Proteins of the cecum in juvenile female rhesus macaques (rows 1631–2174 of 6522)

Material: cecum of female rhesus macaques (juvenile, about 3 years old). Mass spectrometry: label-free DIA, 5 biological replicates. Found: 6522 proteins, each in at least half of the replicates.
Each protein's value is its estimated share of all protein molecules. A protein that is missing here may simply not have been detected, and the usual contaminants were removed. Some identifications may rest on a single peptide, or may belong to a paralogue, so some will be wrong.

id,description,abundance (ppm),seen in
EGK_11526,ILEI/PANDER domain-containing protein,30,5/5
GAR1,H/ACA ribonucleoprotein complex subunit,30,5/5
NDUFB7,NADH dehydrogenase [ubiquinone] 1 beta subcomplex subunit 7,30,5/5
CPVL,Carboxypeptidase,30,5/5
G7MTQ3,,30,5/5
F7ERJ8,,30,5/5
UGGT1,UDP-glucose ceramide glucosyltransferase-like 1,30,5/5
A0A1D5QUF4,,30,5/5
Mamu-DRB,MHC class II DRB antigen,30,5/5
MRPL13,Large ribosomal subunit protein uL13m,30,5/5
ACOT7,palmitoyl-CoA hydrolase,30,5/5
EGK_04259,Cytochrome c oxidase subunit,30,5/5
ACTL6A,Actin-like protein 6A,30,5/5
ARF5,ADP-ribosylation factor,30,5/5
MRPL19,Large ribosomal subunit protein bL19m,30,5/5
PACSIN3,Protein kinase C and casein kinase substrate in neurons 3,30,5/5
A0A1D5Q4D0,,30,5/5
MRPL17,Large ribosomal subunit protein bL17m,30,5/5
A0A1D5RGV4,,30,5/5
F6PUT7,,30,5/5
COPS4,COP9 signalosome complex subunit 4,30,5/5
USP7,Ubiquitin carboxyl-terminal hydrolase 7,30,5/5
F7DT48,,30,5/5
NMRAL1,NmrA-like family domain-containing protein 1,30,5/5
GBA,Glucosylceramidase,30,5/5
SNTB2,Beta-2-syntrophin,30,5/5
EGK_13649,Argininosuccinate lyase,30,5/5
A0A1D5RAN0,,30,5/5
A0A1D5RHH5,,30,5/5
EXOC4,Exocyst complex component Sec8,30,5/5
CMBL,Carboxymethylenebutenolidase homolog,30,5/5
EPB41L3,Erythrocyte membrane protein band 4.1 like 3,30,5/5
LOC702046,Serpin B6,30,5/5
F6SCE9,,30,5/5
A0A1D5QBE0,,30,5/5
A0A1D5R5X7,,30,5/5
GRHPR,Glyoxylate reductase/hydroxypyruvate reductase,30,5/5
ARRB1,Beta-arrestin-1,29,5/5
DNAJA1,DnaJ homolog subfamily A member 1,29,5/5
C1QBP,"Complement component 1 Q subcomponent-binding protein, mitochondrial",29,5/5
TOP2B,DNA topoisomerase 2,29,5/5
MCM5,DNA replication licensing factor MCM5,29,5/5
TMOD1,Tropomodulin 1,29,5/5
A0A0H4LDU1,Immunglobulin light chain variable region,29,5/5
POLR2H,"DNA-directed RNA polymerases I, II, and III subunit RPABC3",29,5/5
CRKL,Crk-like protein,29,5/5
F6QAL8,,29,5/5
NAA15,"N-alpha-acetyltransferase 15, NatA auxiliary subunit",29,5/5
F6QUD5,,29,5/5
EGK_17792,SCAN box domain-containing protein,29,5/5
A0A1D5QV23,,29,5/5
CTBP2,C-terminal-binding protein 2,29,5/5
SLC44A1,Choline transporter-like protein,29,5/5
EGK_04130,"Thioredoxin reductase 1, cytoplasmic",29,5/5
CAMK2D,calcium/calmodulin-dependent protein kinase,29,5/5
STX7,Syntaxin-7,29,5/5
HACD3,Very-long-chain (3R)-3-hydroxyacyl-CoA dehydratase,29,5/5
CLU,Clusterin,29,5/5
PPFIA1,PTPRF interacting protein alpha 1,29,4/5
EGK_14775,(3R)-3-hydroxyacyl-CoA dehydrogenase,29,5/5
F7EKA5,,29,5/5
CA12,Carbonic anhydrase,29,5/5
PRPSAP2,Phosphoribosyl pyrophosphate synthase-associated protein 2,29,5/5
ABHD11,sn-1-specific diacylglycerol lipase ABHD11,29,5/5
MARS1,"Methionine--tRNA ligase, cytoplasmic",29,5/5
CFD,Complement factor D,29,5/5
GLS,glutaminase,29,5/5
PLCH1,Phosphoinositide phospholipase C,29,5/5
OSTF1,Osteoclast-stimulating factor 1,29,5/5
ATL3,Atlastin GTPase 3,29,5/5
GSPT1,Eukaryotic peptide chain release factor GTP-binding subunit ERF3A isoform 1,29,5/5
FHL2,Four and a half LIM domains 2,29,5/5
GCLC,Glutamate--cysteine ligase,29,5/5
H9FN79,,29,5/5
PSMD7,26S proteasome non-ATPase regulatory subunit 7,29,5/5
COA6,Cytochrome c oxidase assembly factor 6 homolog,29,5/5
ARF6,ADP-ribosylation factor 6,29,5/5
EGK_12449,"DnaJ homolog subfamily A member 3, mitochondrial",29,5/5
IMPDH2,Inosine-5'-monophosphate dehydrogenase,28,5/5
F6W8L6,,28,5/5
KDM5C,[histone H3]-trimethyl-L-lysine(4) demethylase,28,5/5
ECHDC1,Ethylmalonyl-CoA decarboxylase,28,5/5
ABCE1,ATP-binding cassette sub-family E member 1,28,5/5
A0A1D5R0P8,,28,5/5
TFAM,"Transcription factor A, mitochondrial",28,5/5
ATAD3A,ATPase family AAA domain-containing protein 3B,28,5/5
HSPA12B,Heat shock protein family A (Hsp70) member 12B,28,5/5
C4BPA,C4b-binding protein alpha chain,28,5/5
HIBCH,3-hydroxyisobutyryl-CoA hydrolase,28,5/5
EGK_07173,14 kDa phosphohistidine phosphatase,28,5/5
SSH3,protein-serine/threonine phosphatase,28,5/5
AP1M1,AP-1 complex subunit mu-1,28,5/5
SFN,14-3-3 protein sigma,28,5/5
A0A1D5RL49,,28,5/5
CSNK2B,Casein kinase II subunit beta,28,5/5
H9YVE1,,28,5/5
EGK_09570,Rho-associated protein kinase 1,28,5/5
GYG1,glycogenin glucosyltransferase,28,5/5
EGK_11226,"Oxygen-dependent coproporphyrinogen-III oxidase, mitochondrial",28,5/5
DERL2,Derlin,28,5/5
ENDOD1,Endonuclease domain containing 1,28,5/5
EGK_18389,Acylphosphatase,28,5/5
PTGS1,Prostaglandin G/H synthase 1,28,5/5
F7HKR1,,28,5/5
A0A0H4LDP9,Immunglobulin light chain variable region,28,5/5
PADI2,Protein-arginine deiminase,28,5/5
ARF3,peptidylprolyl isomerase,28,5/5
F7GXQ7,,28,5/5
RAB23,Ras-related protein Rab-23,28,5/5
ACSS1,Acetyl-coenzyme A synthetase,28,5/5
A0A1D5R940,Ig-like domain-containing protein,28,5/5
LYZF1,Lysozyme C,28,5/5
EGK_02900,Phosphatidylinositol transfer protein beta isoform,28,5/5
EHHADH,Peroxisomal bifunctional enzyme,28,5/5
DPM1,Dolichol-phosphate mannosyltransferase subunit 1,28,5/5
TWF2,Twinfilin actin binding protein 2,28,5/5
AIP,peptidylprolyl isomerase,28,5/5
A0A1D5RJN2,,28,5/5
Q9GLR2,Demidefensin-3,28,5/5
GMPR2,GMP reductase,28,5/5
APOD,Apolipoprotein D,28,5/5
A0A1D5QB71,,28,5/5
RHOG,Rho-related GTP-binding protein RhoG,28,5/5
LEMD2,LEM domain-containing protein 2,28,5/5
PPP5C,Serine/threonine-protein phosphatase,28,5/5
RNPEP,Aminopeptidase B,27,5/5
HCFC1,Host cell factor 1,27,5/5
CSK,Tyrosine-protein kinase,27,5/5
A0A1D5QR02,,27,5/5
MIER1,Mesoderm induction early response protein 1,27,5/5
LOC114674453,AAA+ ATPase domain-containing protein,27,5/5
PAIP1,Polyadenylate-binding protein-interacting protein 1,27,5/5
GLB1,Beta-galactosidase,27,5/5
A0A1D5QUJ1,,27,5/5
GNAQ,Guanine nucleotide-binding protein subunit alpha,27,5/5
CMA1,Chymase,27,5/5
ATG3,Ubiquitin-like-conjugating enzyme ATG3,27,5/5
GFUS,GDP-L-fucose synthase,27,5/5
EGK_02392,Junctophilin-2,27,5/5
G7NGU1,,27,5/5
ACOT13,Acyl-coenzyme A thioesterase 13,27,5/5
IQGAP2,Ras GTPase-activating-like protein IQGAP2,27,5/5
EGK_10563,26S proteasome non-ATPase regulatory subunit 8,27,5/5
RAB1A,"RAB1A, member RAS onco family",27,5/5
PIN1,Peptidyl-prolyl cis-trans isomerase,27,5/5
FAHD1,"Oxaloacetate tautomerase FAHD1, mitochondrial",27,5/5
FAM98A,Family with sequence similarity 98 member A,27,5/5
PSMD12,26S proteasome non-ATPase regulatory subunit 12,27,5/5
GPX3,Glutathione peroxidase,27,5/5
USP9X,ubiquitinyl hydrolase 1,27,5/5
AIMP2,Aminoacyl tRNA synthase complex-interacting multifunctional protein 2,27,5/5
FAM98B,Family with sequence similarity 98 member B,27,5/5
ENO2,phosphopyruvate hydratase,27,5/5
A0A1D5QMB6,,27,5/5
F6S2N2,,27,5/5
CLUH,Clustered mitochondria protein homolog,27,5/5
SEPTIN11,Septin,27,5/5
SRSF9,Serine/arginine-rich splicing factor 9,27,5/5
PTGFRN,Prostaglandin F2 receptor negative regulator,27,5/5
A0A1D5QRS3,,27,5/5
A0A1D5QKS3,,27,5/5
RALA,small monomeric GTPase,27,5/5
USO1,General vesicular transport factor p115,27,5/5
A0A1D5QTK4,,27,5/5
A0A1D5RB34,,27,5/5
SRRM1,Serine and arginine repetitive matrix 1,27,5/5
F7HB63,SRCR domain-containing protein,27,5/5
EGK_17680,Secretory carrier-associated membrane protein,27,5/5
ZADH2,15-oxoprostaglandin 13-reductase,27,5/5
PML,Protein PML,27,5/5
LMAN1,"Lectin, mannose binding 1",27,5/5
G7MJ16,,27,5/5
F6V6S9,,26,5/5
FERMT3,FERM domain containing kindlin 3,26,5/5
EGK_18575,Eukaryotic translation initiation factor 5,26,5/5
ARFIP1,ADP ribosylation factor interacting protein 1,26,5/5
MAN2B1,Alpha-mannosidase,26,5/5
ARL2,ADP-ribosylation factor-like protein 2,26,5/5
LOC695267,Supervillin,26,5/5
F7H802,,26,5/5
EGK_05469,Mannosyl-oligosaccharide glucosidase,26,5/5
F7HTP1,,26,5/5
STT3B,Dolichyl-diphosphooligosaccharide--protein glycosyltransferase subunit STT3B,26,5/5
GNPDA1,Glucosamine-6-phosphate isomerase,26,5/5
PTCD2,"Pentatricopeptide repeat-containing protein 2, mitochondrial",26,5/5
F6QY71,,26,5/5
PPT1,Palmitoyl-protein thioesterase 1,26,5/5
CENPVL3,Centromere protein V like 3,26,5/5
PSMB7,Proteasome subunit beta,26,5/5
A0A1D5QKM8,,26,5/5
EGK_03475,K-ras oncogene-associated protein,26,5/5
C7,Complement component C7,26,5/5
HRSP12,2-iminobutanoate/2-iminopropanoate deaminase,26,5/5
ACIN1,Apoptotic chromatin condensation inducer in the nucleus,26,5/5
APOOL,MICOS complex subunit,26,5/5
PCYT2,Ethanolamine-phosphate cytidylyltransferase,26,5/5
RPS6KA3,Ribosomal protein S6 kinase,26,5/5
HINT2,Histidine triad nucleotide binding protein 2,26,5/5
PAM,Peptidylglycine alpha-amidating monooxygenase,26,5/5
GART,Trifunctional purine biosynthetic protein adenosine-3,26,5/5
DHRS7,Dehydrogenase/reductase 7,26,5/5
SYN2,Synapsin II,26,5/5
A0A1D5R3E6,,26,5/5
RBM45,RNA-binding protein 45,26,5/5
NAPG,Gamma-soluble NSF attachment protein,26,5/5
PACSIN2,ADP ribosylation factor GTPase activating protein 3,26,5/5
EGK_03108,NADH dehydrogenase [ubiquinone] 1 alpha subcomplex subunit 6,26,5/5
TOMM70,Mitochondrial import receptor subunit TOM70,26,5/5
NBAS,NBAS subunit of NRZ tethering complex,26,4/5
ALDH3A1,Aldehyde dehydrogenase,26,5/5
EIF3D,Eukaryotic translation initiation factor 3 subunit D,26,5/5
A0A1D5QKT2,,26,5/5
MTPN,Myotrophin,26,4/5
A0A1D5RL27,,25,4/5
F7D9J7,,25,5/5
MRPS28,Mitochondrial ribosomal protein S28,25,5/5
LOC706971,Caspase-1,25,5/5
EGK_01892,Torsin-1A-interacting protein 1,25,5/5
PYGL,"Alpha-1,4 glucan phosphorylase",25,5/5
A0A1D5Q4Y0,,25,5/5
F7HSJ3,,25,5/5
F7CSP8,,25,5/5
SF3A1,Splicing factor 3A subunit 1,25,5/5
F6ZNB8,,25,5/5
SERPINB8,Serpin B8 isoform a,25,5/5
GMFG,Glia maturation factor,25,5/5
ACOX1,Acyl-coenzyme A oxidase,25,5/5
PSMF1,Proteasome inhibitor PI31 subunit,25,5/5
TOMM20,Mitochondrial import receptor subunit TOM20 homolog,25,5/5
EGK_16508,"Actin, cytoplasmic 1",25,5/5
GMFB,Glia maturation factor,25,5/5
PSMD1,26S proteasome non-ATPase regulatory subunit 1,25,5/5
STK26,Serine/threonine-protein kinase 26,25,5/5
ABHD16A,Phosphatidylserine lipase ABHD16A,25,5/5
PLGRKT,Plasminogen receptor with a C-terminal lysine,25,5/5
CYP27A1,Cytochrome P450 family 27 subfamily A member 1,25,5/5
FBP1,"Fructose-1,6-bisphosphatase 1",25,5/5
CD38,ADP-ribosyl cyclase/cyclic ADP-ribose hydrolase 1,25,5/5
SCO1,"Protein SCO1 homolog, mitochondrial",25,5/5
EGK_05904,Large ribosomal subunit protein bL21m,25,5/5
HEBP1,Heme-binding protein 1,25,5/5
A0A1D5R620,,25,4/5
SNX1,Sorting nexin-1,25,5/5
A0A1D5QBP0,,25,5/5
HSPH1,Heat shock protein 105 kDa,25,5/5
ALDH3B1,Aldehyde dehydrogenase,25,5/5
A0A1D5RCT4,,25,5/5
A0A1D5R0L4,,25,5/5
ITPKB,Kinase,25,5/5
F6RW81,,25,5/5
F7HRI3,,25,5/5
GSTT1,glutathione transferase,25,5/5
PGLYRP2,Peptidoglycan recognition protein 2,25,4/5
CRELD1,protein disulfide-isomerase,25,5/5
ATP6V1G1,V-type proton ATPase subunit G,25,5/5
PALM,Paralemmin-1,24,5/5
F7CYX8,,24,5/5
NHLRC2,NHL repeat-containing protein 2,24,5/5
EGK_11745,Anoctamin,24,5/5
MYO3B,non-specific serine/threonine protein kinase,24,5/5
Mamu-DQA1,MHC class II antigen,24,5/5
F6V585,,24,5/5
EGK_14034,STAS domain-containing protein,24,5/5
PSMD13,26S proteasome non-ATPase regulatory subunit 13,24,5/5
GPD2,Glycerol-3-phosphate dehydrogenase,24,5/5
SMS,Spermine synthase,24,5/5
CCDC22,Coiled-coil domain-containing protein 22,24,5/5
KTN1,Kinectin 1,24,5/5
RAB8A,small monomeric GTPase,24,5/5
ISOC1,Isochorismatase domain-containing protein 1,24,5/5
FH,"Fumarate hydratase, mitochondrial",24,5/5
RCN1,Reticulocalbin-1,24,5/5
NUDT5,ADP-sugar pyrophosphatase,24,5/5
A0A1D5R2C0,,24,5/5
A0A1D5QVT3,,24,5/5
ATP6V1E1,ATPase H+ transporting V1 subunit E1,24,5/5
BCAT2,Branched-chain-amino-acid aminotransferase,24,5/5
MRC1,Macrophage mannose receptor 1,24,5/5
SUN2,SUN domain-containing protein 2 isoform b,24,5/5
NT5C2,Cytosolic purine 5'-nucleotidase,24,5/5
SEC23A,Protein transport protein SEC23,24,5/5
BCAM,Basal cell adhesion molecule,24,5/5
CYP3A66,Cytochrome P450 3A,24,5/5
A0A1D5Q3P3,,24,5/5
CALB2,Calretinin,24,5/5
EML2,Echinoderm microtubule-associated protein-like 2 isoform 1,24,5/5
A0A1D5QNU0,,24,5/5
CLPP,ATP-dependent Clp protease proteolytic subunit,24,5/5
HLA-DRB1,"Major histocompatibility complex, class II, DR beta 1",24,5/5
DTNA,Dystrobrevin,23,5/5
F7DWN8,Isochorismatase domain containing 2,23,5/5
GNG10,Guanine nucleotide-binding protein subunit gamma,23,5/5
L1CAM,Neural cell adhesion molecule L1,23,5/5
PTPRCAP,Protein tyrosine phosphatase receptor type C associated protein,23,5/5
FLII,Protein flightless-1 homolog,23,5/5
SRSF6,Serine and arginine rich splicing factor 6,23,5/5
A0A1D5REH6,,23,5/5
MRPS27,Small ribosomal subunit protein mS27,23,5/5
SNX2,Sorting nexin-2,23,5/5
RAP2C,Ras-related protein Rap-2,23,5/5
EGK_00374,"Hydroxymethylglutaryl-CoA lyase, mitochondrial",23,5/5
PYCR2,Pyrroline-5-carboxylate reductase,23,5/5
drb,MHC class II antigen,23,3/5
EGK_01394,ASH1 like histone lysine methyltransferase,23,5/5
A0A1D5QXN2,,23,5/5
EGK_10308,procollagen galactosyltransferase,23,5/5
C1QC,Complement C1q C chain,23,5/5
DTYMK,Thymidylate kinase,23,5/5
MORC2,MORC family CW-type zinc finger 2,23,4/5
PTK7,Inactive tyrosine-protein kinase 7,23,5/5
A0A1D5Q0S1,,23,5/5
RAB22A,"RAB22A, member RAS onco family",23,5/5
MRPS18A,Large ribosomal subunit protein mL66,23,5/5
MRPL24,Large ribosomal subunit protein uL24m,23,5/5
LIN7C,Protein lin-7 homolog,23,5/5
APOE,Apolipoprotein E,23,5/5
LDHD,"Probable D-lactate dehydrogenase, mitochondrial",23,5/5
PRPS2,Ribose-phosphate pyrophosphokinase 2,23,5/5
ICAM1,Intercellular adhesion molecule 1,23,5/5
IMPA1,Inositol-1-monophosphatase,23,5/5
A0A1D5QBM9,,23,5/5
IGF2R,Cation-independent mannose-6-phosphate receptor,23,5/5
CHMP2A,Charged multivesicular body protein 2A,23,5/5
SDF2L1,SDF2L1,23,5/5
ND6,NADH-ubiquinone oxidoreductase chain 6,23,5/5
A0A1D5RD96,,23,5/5
VPS4B,vesicle-fusing ATPase,23,5/5
PCCA,"Propionyl-CoA carboxylase alpha chain, mitochondrial",23,5/5
EGK_00497,Importin subunit alpha,23,5/5
BRK1,Protein BRICK1,23,5/5
F7H5B5,,23,5/5
AP1M2,AP-1 complex subunit mu-2,23,4/5
ITIH5,Inter-alpha-trypsin inhibitor heavy chain H5 isoform 1,23,5/5
PTBP2,Polypyrimidine tract-binding protein 2,23,5/5
A0A1D5QDQ9,,23,5/5
EGK_02851,Ig-like domain-containing protein,23,5/5
A0A1D5QET6,,23,5/5
DDX39A,RNA helicase,23,5/5
BZW1,Basic leucine zipper and W2 domains 1,22,5/5
HPCAL1,Hippocalcin-like protein 1,22,5/5
EGK_14797,Man1/Src1-like C-terminal domain-containing protein,22,4/5
EGK_19832,Protein kinase domain-containing protein,22,5/5
HTRA2,"Serine protease HTRA2, mitochondrial",22,5/5
SARS2,"Serine--tRNA ligase, mitochondrial",22,5/5
MAP3K20,Mitogen-activated protein kinase kinase kinase 20,22,5/5
OSBPL2,Oxysterol-binding protein,22,5/5
GMPPA,Mannose-1-phosphate guanylyltransferase regulatory subunit alpha,22,5/5
NDUFA12,NADH dehydrogenase [ubiquinone] 1 alpha subcomplex subunit 12,22,5/5
PAK1,non-specific serine/threonine protein kinase,22,5/5
VPS4A,Beta-2-syntrophin,22,5/5
ALDH18A1,Delta-1-pyrroline-5-carboxylate synthase,22,5/5
FAH,Fumarylacetoacetase,22,5/5
CASK,Peripheral plasma membrane protein CASK,22,5/5
SLC39A11,Zinc transporter ZIP11,22,5/5
LOC717595,Metaxin-1,22,5/5
F6T624,,22,5/5
F6XD71,,22,5/5
EGK_12965,AP-1 complex subunit gamma,22,5/5
MCEE,"Methylmalonyl-CoA epimerase, mitochondrial",22,5/5
EGK_02625,Mitochondrial antiviral-signaling protein,22,5/5
SLC44A2,Choline transporter-like protein,22,5/5
A0A1D5QR52,,22,5/5
LETM1,Mitochondrial proton/calcium exchanger protein,22,5/5
GLYR1,Cytokine-like nuclear factor N-PAC,22,5/5
F6RYI5,,22,5/5
GUCY1B1,Guanylate cyclase soluble subunit beta-1,22,5/5
ACOT4,palmitoyl-CoA hydrolase,22,5/5
CLPTM1,CLPTM1 regulator of GABA type A receptor forward trafficking,22,5/5
KNG1,Kininogen 1,22,5/5
A0A1D5RFU5,,22,5/5
LOC716161,Thymidine phosphorylase,22,5/5
F7FQN1,,22,5/5
TIAL1,Nucleolysin TIAR,22,5/5
A0A1D5QF29,,22,5/5
NCKAP1,Nck-associated protein 1,22,5/5
MPI,Mannose-6-phosphate isomerase,22,5/5
MRPL23,Large ribosomal subunit protein uL23m,22,5/5
IDH3B,"Isocitrate dehydrogenase [NAD] subunit, mitochondrial",22,5/5
TMCO1,Calcium load-activated calcium channel,22,5/5
ALG5,Dolichyl-phosphate beta-glucosyltransferase,22,5/5
VPS13C,Vacuolar protein sorting 13 homolog C,22,5/5
COQ3,"Ubiquinone biosynthesis O-methyltransferase, mitochondrial",22,5/5
GIPC1,GIPC PDZ domain containing family member 1,22,5/5
SSBP1,"Single-stranded DNA-binding protein, mitochondrial",22,5/5
SEC11C,Signal peptidase complex catalytic subunit SEC11,22,5/5
G3BP1,Ras GTPase-activating protein-binding protein 1,22,5/5
IDE,Insulin-degrading enzyme,22,5/5
A0A1D5QKX0,,22,5/5
DHRS11,Dehydrogenase/reductase SDR family member 11,22,5/5
F7FMR7,,21,5/5
RMDN1,Regulator of microtubule dynamics protein 1,21,5/5
CPA3,Carboxypeptidase A3,21,5/5
F6T360,,21,5/5
KLC4,Kinesin light chain,21,5/5
A0A1D5Q845,,21,5/5
CSTF2,Cleavage stimulation factor subunit 2,21,5/5
PBXIP1,Pre-B-cell leukemia transcription factor-interacting protein 1,21,5/5
NIT1,Deaminated glutathione amidase,21,5/5
CRYL1,L-gulonate 3-dehydrogenase,21,5/5
DDX19A,RNA helicase,21,5/5
ETFDH,Electron transfer flavoprotein-ubiquinone oxidoreductase,21,5/5
MBNL1,Muscleblind like splicing regulator 1,21,5/5
A0A1D5RHG2,,21,5/5
ELOC,Elongin-C,21,5/5
CSRP2,Cysteine and glycine-rich protein 2,21,5/5
PDIA5,Protein disulfide-isomerase A5,21,5/5
SNX18,Sorting nexin 18,21,5/5
DCTPP1,dCTP pyrophosphatase 1,21,5/5
U2AF1,U2 small nuclear RNA auxiliary factor 1,21,5/5
F7HUG4,,21,5/5
RNF126,E3 ubiquitin-protein ligase RNF126,21,5/5
A0A1D5Q284,,21,5/5
A0A1D5QCP1,,21,5/5
LSM12,LSM12 homolog,21,5/5
DRG1,Developmentally regulated GTP binding protein 1,21,5/5
BIN1,Bridging integrator 1,21,5/5
MRPL18,Large ribosomal subunit protein uL18m,21,5/5
GPS1,COP9 signalosome complex subunit 1,21,5/5
GZMB,Granzyme B,21,5/5
SPINT2,Kunitz-type protease inhibitor 2,21,5/5
A0A1D5Q0R1,,21,5/5
ABCD3,ATP-binding cassette sub-family D member 3,21,5/5
PDE6D,"Retinal rod rhodopsin-sensitive cGMP 3',5'-cyclic phosphodiesterase subunit delta",21,5/5
EGK_14765,Antigen peptide transporter 1,21,5/5
LYPLA2,palmitoyl-protein hydrolase,21,5/5
RAB4A,Ras-related protein Rab-4,21,5/5
PSME3,Proteasome activator complex subunit 3,21,5/5
F6VD19,,21,5/5
A0A1D5Q193,,21,5/5
AFM,Afamin,21,5/5
MPRIP,Myosin phosphatase Rho-interacting protein,21,5/5
GBP6,Guanylate binding protein family member 6,21,5/5
PODN,Podocan,21,5/5
IAH1,Isoamyl acetate-hydrolyzing esterase 1 homolog,21,5/5
NOP58,Nucleolar protein 58,21,5/5
NUP205,Nucleoporin 205,21,5/5
A0A1D5R6T2,,21,5/5
F6W2W2,,21,5/5
CYBB,NADPH oxidase 2,21,5/5
MAPRE3,Microtubule-associated protein RP/EB family member 3,21,5/5
A0A1D5QGF0,,21,5/5
GBP1,Interferon-induced guanylate-binding protein 1,21,5/5
A0A1D5QHC6,,21,4/5
EGK_09327,Importin subunit alpha,21,5/5
TBC1D25,TBC1 domain family member 25,21,4/5
F7HA44,,21,5/5
FARSA,Phenylalanine--tRNA ligase alpha subunit,21,5/5
MTA2,Metastasis associated 1 family member 2,21,5/5
A0A1D5QUI1,,21,4/5
TACSTD1,Epithelial cell adhesion molecule,21,5/5
A0A1D5QEH5,,21,5/5
BTF3,Transcription factor BTF3,21,5/5
COPS2,COP9 signalosome complex subunit 2,21,5/5
TOM1,Target of myb1 membrane trafficking protein,21,5/5
MRPS17,Small ribosomal subunit protein uS17m,21,5/5
MRPL50,Large ribosomal subunit protein mL50,21,5/5
GTF2I,General transcription factor II-I,21,5/5
RAB13,Ras-related protein Rab-13,21,5/5
NUCB1,Nucleobindin-1,21,5/5
RAB27B,small monomeric GTPase,20,5/5
TBC1D13,TBC1 domain family member 13,20,5/5
EGK_01782,Chitotriosidase-1,20,4/5
A0A1D5Q6A8,,20,5/5
DNAJC14,DnaJ heat shock protein family (Hsp40) member C14,20,5/5
OLFML1,Olfactomedin like 1,20,5/5
GALK2,N-acetylgalactosamine kinase,20,5/5
F7EVM9,,20,5/5
A0A1D5QNG0,,20,5/5
ELP5,Elongator complex protein 5,20,4/5
EGK_07671,"28S ribosomal protein S36, mitochondrial",20,5/5
TSN,Translin,20,5/5
SAFB,Scaffold attachment factor B,20,5/5
Mamu-DRB3,MHC class II antigen,20,5/5
ADAMDEC1,ADAM like decysin 1,20,5/5
EPHB1,Ephrin type-B receptor 1,20,5/5
EGK_18912,DNA-dependent protein kinase catalytic subunit,20,5/5
CHP1,Calcineurin like EF-hand protein 1,20,5/5
EGK_02840,Ig-like domain-containing protein,20,5/5
NUP50,Nuclear pore complex protein Nup50,20,5/5
F6WMM1,,20,5/5
TARDBP,TAR DNA-binding protein 43,20,5/5
DUT,Deoxyuridine 5'-triphosphate nucleotidohydrolase,20,5/5
F6S139,,20,5/5
EGK_06335,Very-long-chain 3-oxoacyl-CoA reductase,20,5/5
XPNPEP1,Xaa-Pro aminopeptidase 1,20,5/5
RAB25,Ras-related protein Rab-25,20,5/5
FARP1,"FERM, ARHGEF and pleckstrin domain-containing protein 1",20,5/5
EGK_08045,Arachidonate 15-lipoxygenase,20,5/5
A0A1D5QMG6,Ig-like domain-containing protein,20,5/5
OVGP1,Methylosome protein WDR77,20,5/5
GSTZ1,maleylacetoacetate isomerase,20,5/5
FXYD3,FXYD domain-containing ion transport regulator,20,4/5
EGK_06790,DUF1907 domain-containing protein,20,5/5
A0A1D5RBQ9,,20,4/5
F7H398,,20,5/5
TFRC,Transferrin receptor protein 1,20,5/5
A0A1D5QYR1,,20,5/5
NUDC,Nuclear migration protein nudC,20,5/5
SMDT1,"Essential MCU regulator, mitochondrial",20,5/5
UAP1,UDP-N-acetylhexosamine pyrophosphorylase,20,5/5
CACNA2D1,Voltage-dependent calcium channel subunit alpha-2/delta-1,20,5/5
EPHX2,Bifunctional epoxide hydrolase 2,20,5/5
MRPS11,Small ribosomal subunit protein uS11m,20,5/5
TRAPPC3,Trafficking protein particle complex subunit,20,5/5
PMPCB,Mitochondrial-processing peptidase subunit beta,20,5/5
CD177,CD177 molecule,20,5/5
MSRB3,L-methionine (R)-S-oxide reductase,20,5/5
RP2,Protein XRP2,20,5/5
MCM2,DNA replication licensing factor MCM2,20,5/5
TANGO2,Transport and golgi organization 2 homolog,20,5/5
NEU1,Sialidase-1,20,5/5
PTBP3,Polypyrimidine tract-binding protein 3,20,5/5
SLC4A4,Anion exchange protein,20,5/5
F7H3K9,,20,5/5
A1BG,Alpha-1-B glycoprotein,20,4/5
LOC714226,Uncharacterized protein,20,5/5
A0A1D5QGH4,Protein scribble homolog,20,5/5
RPRD1B,Regulation of nuclear pre-mRNA domain-containing protein,20,5/5
SEC24D,"SEC24 homolog D, COPII coat complex component",20,5/5
HRAS,small monomeric GTPase,20,5/5
LOC713027,Alpha-amylase,20,5/5
ENSA,Alpha-endosulfine,20,4/5
SGCE,Epsilon-sarcoglycan,20,5/5
APTX,Aprataxin,20,4/5
EML4,Echinoderm microtubule-associated protein-like 4,20,5/5
PKP2,Plakophilin 2,20,5/5
LZIC,Protein LZIC,20,5/5
CHMP4A,Transmembrane 9 superfamily member,20,5/5
A0A1D5RAS0,,20,5/5
MRPL28,Large ribosomal subunit protein bL28m,20,5/5
SCARB2,Scavenger receptor class B member 2,20,5/5
SNAP23,Synaptosomal-associated protein,20,5/5
EEF1E1,Eukaryotic translation elongation factor 1 epsilon-1,19,5/5
CAD,"Carbamoyl-phosphate synthetase 2, aspartate transcarbamylase, and dihydroorotase",19,5/5
F7CLE6,,19,5/5
ADAM9,ADAM metallopeptidase domain 9,19,3/5
EIF3M,Eukaryotic translation initiation factor 3 subunit M,19,5/5
PARP4,Poly [ADP-ribose] polymerase,19,5/5
ADI1,Acireductone dioxygenase,19,5/5
LOC716188,Nipsnap homolog 3B,19,5/5
CCDC124,Coiled-coil domain containing 124,19,4/5
TNFAIP8L3,TNF alpha induced protein 8 like 3,19,5/5
A0A1D5QBM6,,19,5/5
YWHAH,14-3-3 protein eta,19,5/5